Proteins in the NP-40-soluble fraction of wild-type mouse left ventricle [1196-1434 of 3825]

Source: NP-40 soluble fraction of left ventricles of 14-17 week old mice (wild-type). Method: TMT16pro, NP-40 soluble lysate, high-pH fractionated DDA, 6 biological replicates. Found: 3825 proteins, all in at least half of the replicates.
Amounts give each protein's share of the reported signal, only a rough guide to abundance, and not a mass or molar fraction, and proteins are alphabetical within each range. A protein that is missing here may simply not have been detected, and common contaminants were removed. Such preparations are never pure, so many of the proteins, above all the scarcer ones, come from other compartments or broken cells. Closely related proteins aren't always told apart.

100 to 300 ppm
Acbd3 (Golgi resident protein GCP60)
Ap1g1 (AP-1 complex subunit gamma-1)
Atp5mg (ATP synthase F(0) complex subunit g, mitochondrial)
Camk2d (Calcium/calmodulin-dependent protein kinase type II subunit delta)
Cmpk2 (UMP-CMP kinase 2, mitochondrial)
Copb1 (Coatomer subunit beta)
Copg2 (Coatomer subunit gamma-2)
Crot (Peroxisomal carnitine O-octanoyltransferase)
Eif1ax (Eukaryotic translation initiation factor 1A, X-chromosomal)
Esyt1 (Extended synaptotagmin-1)
H1-1 (Histone H1.1)
Hmgb3 (High mobility group protein B3)
Il1rap (Interleukin-1 receptor accessory protein)
Ivns1abp (Influenza virus NS1A-binding protein homolog)
Klc1 (Kinesin light chain 1)
Map1a (Microtubule-associated protein 1A)
Mrm1 (rRNA methyltransferase 1, mitochondrial)
Mrps12 (Small ribosomal subunit protein uS12m)
Pdk4 ([Pyruvate dehydrogenase (acetyl-transferring)] kinase isozyme 4, mitochondrial)
Phka1 (Phosphorylase b kinase regulatory subunit alpha, skeletal muscle isoform)
Prxl2a (Peroxiredoxin-like 2A)
Psmd7 (26S proteasome non-ATPase regulatory subunit 7)
Ptbp1 (Polypyrimidine tract-binding protein 1)
Rufy1 (RUN and FYVE domain-containing protein 1)
Samhd1 (Deoxynucleoside triphosphate triphosphohydrolase SAMHD1)
Sgcd (Delta-sarcoglycan)
Stk38l (Serine/threonine-protein kinase 38-like)
Thop1 (Thimet oligopeptidase)
Ube2o ((E3-independent) E2 ubiquitin-conjugating enzyme UBE2O)

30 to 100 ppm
A1bg (Alpha-1B-glycoprotein)
Abhd16a (Phosphatidylserine lipase ABHD16A)
Ace (Angiotensin-converting enzyme)
Aifm2 (Ferroptosis suppressor protein 1)
Alad (Delta-aminolevulinic acid dehydratase)
Aldh1a1 (Aldehyde dehydrogenase 1A1)
Alpk3 (Alpha-protein kinase 3)
Anxa3 (Annexin A3)
Apom (Apolipoprotein M)
Arf3 (ADP-ribosylation factor 3)
Arf4 (ADP-ribosylation factor 4)
Arhgap1 (Rho GTPase-activating protein 1)
Arhgdib (Rho GDP-dissociation inhibitor 2)
Arl6ip5 (PRA1 family protein 3)
Armc1 (Armadillo repeat-containing protein 1)
Art3 (Ecto-ADP-ribosyltransferase 3)
Atp1b3 (Sodium/potassium-transporting ATPase subunit beta-3)
Bag6 (Large proline-rich protein BAG6)
Bicd2 (Protein bicaudal D homolog 2)
Blvra (Biliverdin reductase A)
Bub3 (Mitotic checkpoint protein BUB3)
C7 (Complement component C7)
Ca1 (Carbonic anhydrase 1)
Capza2 (F-actin-capping protein subunit alpha-2)
Cars1 (Cysteine--tRNA ligase, cytoplasmic)
Cav1 (Caveolin-1)
Ccdc124 (Coiled-coil domain-containing protein 124)
Ccdc93 (Coiled-coil domain-containing protein 93)
Cdc42bpb (Serine/threonine-protein kinase MRCK beta)
Celf1 (CUGBP Elav-like family member 1)
Cmas (N-acylneuraminate cytidylyltransferase)
Col14a1 (Collagen alpha-1(XIV) chain)
Col1a1 (Collagen alpha-1(I) chain)
Coq7 (NADPH-dependent 3-demethoxyubiquinone 3-hydroxylase, mitochondrial)
Cotl1 (Coactosin-like protein)
Cox4i1 (Cytochrome c oxidase subunit 4 isoform 1, mitochondrial)
Cpn1 (Carboxypeptidase N catalytic chain)
Cpped1 (Serine/threonine-protein phosphatase CPPED1)
Csrp1 (Cysteine and glycine-rich protein 1)
Ctbp1 (C-terminal-binding protein 1)
Cyb5b (Cytochrome b5 type B)
Daam1 (Disheveled-associated activator of morphogenesis 1)
Dctn5 (Dynactin subunit 5)
Dhdh (Trans-1,2-dihydrobenzene-1,2-diol dehydrogenase)
Dhrs11 (Dehydrogenase/reductase SDR family member 11)
Dhx29 (ATP-dependent RNA helicase DHX29)
Dip2c (Disco-interacting protein 2 homolog C)
Dnajc7 (DnaJ homolog subfamily C member 7)
Echdc2 (Enoyl-CoA hydratase domain-containing protein 2, mitochondrial)
Eif2ak2 (Interferon-induced, double-stranded RNA-activated protein kinase)
Eif4a1 (Eukaryotic initiation factor 4A-I)
Eif5 (Eukaryotic translation initiation factor 5)
Elavl1 (ELAV-like protein 1)
Erc1 (ELKS/Rab6-interacting/CAST family member 1)
Fabp5 (Fatty acid-binding protein 5)
Faf1 (FAS-associated factor 1)
Fbln2 (Fibulin-2)
Fdxr (NADPH:adrenodoxin oxidoreductase, mitochondrial)
Fkbp5 (Peptidyl-prolyl cis-trans isomerase FKBP5)
Flot2 (Flotillin-2)
Fn3k (Fructosamine-3-kinase)
Fxr2 (RNA-binding protein FXR2)
Fxyd1 (Phospholemman)
Gbp9 (Guanylate-binding protein 9)
Ghitm (Growth hormone-inducible transmembrane protein)
Gnao1 (Guanine nucleotide-binding protein G(o) subunit alpha)
Gnpat (Dihydroxyacetone phosphate acyltransferase)
Golga2 (Golgin subfamily A member 2)
Gpd2 (Glycerol-3-phosphate dehydrogenase, mitochondrial)
Hdgf (Hepatoma-derived growth factor)
Hnmt (Histamine N-methyltransferase)
Hnrnpf (Heterogeneous nuclear ribonucleoprotein F)
Hnrnpul1 (Heterogeneous nuclear ribonucleoprotein U-like protein 1)
Hook3 (Protein Hook homolog 3)
Htatip2 (Protein HTATIP2)
Iba57 (Iron-sulfur cluster assembly factor IBA57, mitochondrial)
Igha (Immunoglobulin heavy constant alpha)
Ighg1 (Ig gamma-1 chain C region, membrane-bound form)
Igtp (Immunity-related GTPase family M protein 3)
Iigp1 (Interferon-inducible GTPase 1)
Ilf3 (Interleukin enhancer-binding factor 3)
Inppl1 (Phosphatidylinositol 3,4,5-trisphosphate 5-phosphatase 2)
Itsn1 (Intersectin-1)
Kif13a (Kinesin-like protein KIF13A)
Klhl40 (Kelch-like protein 40)
Lars2 (Probable leucine--tRNA ligase, mitochondrial)
Lclat1 (Lysocardiolipin acyltransferase 1)
Lgals1 (Galectin-1)
Lman2 (Vesicular integral-membrane protein VIP36)
Lnpk (Endoplasmic reticulum junction formation protein lunapark)
Macrod1 (ADP-ribose glycohydrolase MACROD1)
Map1s (Microtubule-associated protein 1S)
Map2k1 (Dual specificity mitogen-activated protein kinase kinase 1)
Mapkapk2 (MAP kinase-activated protein kinase 2)
Mcam (Cell surface glycoprotein MUC18)
Mia3 (Transport and Golgi organization protein 1 homolog)
Mical3 ([F-actin]-monooxygenase MICAL3)
Mipep (Mitochondrial intermediate peptidase)
Mlec (Malectin)
Mmrn2 (Multimerin-2)
Mrpl24 (Large ribosomal subunit protein uL24m)
Mrps31 (Small ribosomal subunit protein mS31)
Mrps35 (Small ribosomal subunit protein mS35)
Mta2 (Metastasis-associated protein MTA2)
Mtarc2 (Mitochondrial amidoxime reducing component 2)
Mterf2 (Transcription termination factor 2, mitochondrial)
Mtor (Serine/threonine-protein kinase mTOR)
Mtpap (Poly(A) RNA polymerase, mitochondrial)
Myoz2 (Myozenin-2)
Naa25 (N-alpha-acetyltransferase 25, NatB auxiliary subunit)
Naprt (Nicotinate phosphoribosyltransferase)
Ndufa12 (NADH dehydrogenase [ubiquinone] 1 alpha subcomplex subunit 12)
Ndufa8 (NADH dehydrogenase [ubiquinone] 1 alpha subcomplex subunit 8)
Ndufaf1 (Complex I intermediate-associated protein 30, mitochondrial)
Ndufb6 (NADH dehydrogenase [ubiquinone] 1 beta subcomplex subunit 6)
Ndufs8 (NADH dehydrogenase [ubiquinone] iron-sulfur protein 8, mitochondrial)
Ndufv3 (NADH dehydrogenase [ubiquinone] flavoprotein 3, mitochondrial)
Neb (Nebulin)
Nek9 (Serine/threonine-protein kinase Nek9)
Nlrx1 (NLR family member X1)
Nsfl1c (NSFL1 cofactor p47)
Nt5c1a (Cytosolic 5'-nucleotidase 1A)
Oxsm (3-oxoacyl-[acyl-carrier-protein] synthase, mitochondrial)
Parp3 (Protein mono-ADP-ribosyltransferase PARP3)
Pcyt1a (Choline-phosphate cytidylyltransferase A)
Pdia6 (Protein disulfide-isomerase A6)
Pecr (Peroxisomal trans-2-enoyl-CoA reductase)
Pepd (Xaa-Pro dipeptidase)
Pfkfb2 (6-phosphofructo-2-kinase/fructose-2,6-bisphosphatase 2)
Pgam1 (Phosphoglycerate mutase 1)
Phkb (Phosphorylase b kinase regulatory subunit beta)
Phldb1 (Pleckstrin homology-like domain family B member 1)
Plin5 (Perilipin-5)
Plod1 (Procollagen-lysine,2-oxoglutarate 5-dioxygenase 1)
Pmm2 (Phosphomannomutase 2)
Ppm1k (Protein phosphatase Mn(2+)-dependent 1K)
Ppp1r12c (Protein phosphatase 1 regulatory subunit 12C)
Ppp2r2a (Serine/threonine-protein phosphatase 2A 55 kDa regulatory subunit B alpha isoform)
Ppp3ca (Protein phosphatase 3 catalytic subunit alpha)
Prob1 (Proline-rich basic protein 1)
Prodh (Proline dehydrogenase 1, mitochondrial)
Prps1 (Ribose-phosphate pyrophosphokinase 1)
Psma2 (Proteasome subunit alpha type-2)
Psmb4 (Proteasome subunit beta type-4)
Psmb5 (Proteasome subunit beta type-5)
Psme1 (Proteasome activator complex subunit 1)
Ptcd2 (Pentatricopeptide repeat-containing protein 2, mitochondrial)
Qsox1 (Sulfhydryl oxidase 1)
Rab18 (Ras-related protein Rab-18)
Rab3a (Ras-related protein Rab-3A)
Rab7a (Ras-related protein Rab-7a)
Rac1 (Ras-related C3 botulinum toxin substrate 1)
Rala (Ras-related protein Ral-A)
Raph1 (Ras association (RalGDS/AF-6) and pleckstrin homology domains 1)
Rbmx (RNA-binding motif protein, X chromosome)
Rbp4 (Retinol-binding protein 4)
Rheb (GTP-binding protein Rheb)
RO60 (RNA-binding protein Ro60)
Rpl13 (Large ribosomal subunit protein eL13)
Rps27 (Small ribosomal subunit protein eS27)
Rrad (GTP-binding protein RAD)
RtcA (RNA 3'-terminal phosphate cyclase)
Sacs (Sacsin)
Safb (Scaffold attachment factor B1)
Sar1b (Small COPII coat GTPase SAR1B)
Scamp1 (Secretory carrier-associated membrane protein 1)
Scamp2 (Secretory carrier-associated membrane protein 2)
Septin11 (Septin-11)
Serinc1 (Serine incorporator 1)
Serpina1d (Alpha-1-antitrypsin 1-4)
Sgca (Alpha-sarcoglycan)
Sgcg (Gamma-sarcoglycan)
Shank3 (SH3 and multiple ankyrin repeat domains protein 3)
Shmt1 (Serine hydroxymethyltransferase, cytosolic)
Slc2a4 (Solute carrier family 2, facilitated glucose transporter member 4)
Smchd1 (Structural maintenance of chromosomes flexible hinge domain-containing protein 1)
Sms (Spermine synthase)
Smyd2 (N-lysine methyltransferase SMYD2)
Snca (Alpha-synuclein)
Snrpa (U1 small nuclear ribonucleoprotein A)
Snrpd2 (Small nuclear ribonucleoprotein Sm D2)
Srsf4 (Serine/arginine-rich splicing factor 4)
Stk39 (STE20/SPS1-related proline-alanine-rich protein kinase)
Stom (Stomatin)
Taco1 (Translational activator of cytochrome c oxidase 1)
Tamm41 (Phosphatidate cytidylyltransferase, mitochondrial)
Taok1 (Serine/threonine-protein kinase TAO1)
Tcof1 (Treacle protein)
Tial1 (Nucleolysin TIAR)
Tkfc (Triokinase/FMN cyclase)
Tmx1 (Thioredoxin-related transmembrane protein 1)
Tmx2 (Thioredoxin-related transmembrane protein 2)
Trdn (Triadin)
Tsfm (Elongation factor Ts, mitochondrial)
Tspan7 (Tetraspanin-7)
Ube2m (NEDD8-conjugating enzyme Ubc12)
Ube2v1 (Ubiquitin-conjugating enzyme E2 variant 1)
Ube3a (Ubiquitin-protein ligase E3A)
Usp15 (Ubiquitin carboxyl-terminal hydrolase 15)
Usp7 (Ubiquitin carboxyl-terminal hydrolase 7)
Vapb (Vesicle-associated membrane protein-associated protein B)
Vars2 (Valine--tRNA ligase, mitochondrial)
Vcan (Versican core protein)
Vps13a (Intermembrane lipid transfer protein VPS13A)
Vps36 (Vacuolar protein-sorting-associated protein 36)
Vps45 (Vacuolar protein sorting-associated protein 45)
Vps52 (Vacuolar protein sorting-associated protein 52 homolog)
Xpnpep1 (Xaa-Pro aminopeptidase 1)
Ykt6 (Synaptobrevin homolog YKT6)
Ythdf3 (YTH domain-containing family protein 3)